Serpine2 Glia-derived nexin, Rattus norvegicus

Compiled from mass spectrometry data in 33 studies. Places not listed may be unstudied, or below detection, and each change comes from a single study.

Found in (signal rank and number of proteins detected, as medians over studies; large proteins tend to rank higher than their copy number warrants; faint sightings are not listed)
- dorsal striatum — rank 25 of 66 (1 study)
- hypothalamus — rank 38 of 77 (1 study)
- C6 cells — rank 510 of 1100 (2 studies, 390 to 630)
- lateral septum — rank 1100 of 3800 (1 study)
- frontal cortex — rank 1500 of 6700 (1 study)
- neurointermediate lobe of pituitary — rank 2100 of 7400 (2 studies, 2000 to 2300)
- ovary — rank 1400 of 2400 (1 study)
- cochlea — rank 1300 of 2000 (1 study)
- hippocampus — rank 2700 of 8000 (3 studies, 2000 to 3700)
- heart primordium — rank 2600 of 7200 (1 study)
- bone marrow mesenchymal stromal cells — rank 2700 of 7300 (1 study)
- oligodendrocyte precursor cells — rank 1900 of 3400 (1 study)
- brain — rank 1900 of 3200 (5 studies, 1600 to 4000)
- trigeminal ganglion — rank 2500 of 4800 (1 study)
- cortical neurons — rank 2600 of 4700 (1 study)
- spinal cord — rank 3100 of 6200 (3 studies, 1800 to 3500)
- nucleus accumbens — rank 2900 of 4600 (3 studies, 40 to 4300)
- cerebellar white matter — rank 3100 of 4900 (1 study)
- medial amygdala — rank 3100 of 4500 (1 study)
- heart — rank 3700 of 6700 (1 study)
- primitive heart tube — rank 4300 of 7100 (1 study)
- right atrium — rank 3900 of 5700 (1 study)

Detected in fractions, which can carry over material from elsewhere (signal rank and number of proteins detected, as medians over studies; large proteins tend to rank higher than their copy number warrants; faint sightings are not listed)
- C6 cells, culture medium — rank 13 of 630 (1 study)
- frontal cortex, synaptosomes — rank 1500 of 6700 (1 study)

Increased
- angiotumoroid (tumor cells plus microvascular fragments) vs microvascular fragment spheroid — angiotumoroids of primary rat breast tumor cells co-cultured with adipose-derived microvascular fragments in low-attachment culture vs spheroids of rat adipose-derived microvascular fragments grown in low-attachment culture — 1.8-fold (n=4)

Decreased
- 1 day of differentiation vs undifferentiated myoblasts — membrane-enriched fraction of rat L6 myoblast cell line differentiated into myotubes — 1.4-fold (n=3)
- 3 days of differentiation vs undifferentiated myoblasts — membrane-enriched fraction of rat L6 myoblast cell line differentiated into myotubes — 1.4-fold (n=3)
- 7-day myotubes vs undifferentiated myoblasts — membrane-enriched fraction of rat L6 myoblast cell line differentiated into myotubes — 1.5-fold (n=3)

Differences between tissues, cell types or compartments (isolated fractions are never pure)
- C6 glioma cells vs astrocytes — Rattus norvegicus — quantified only in C6 glioma (n=11)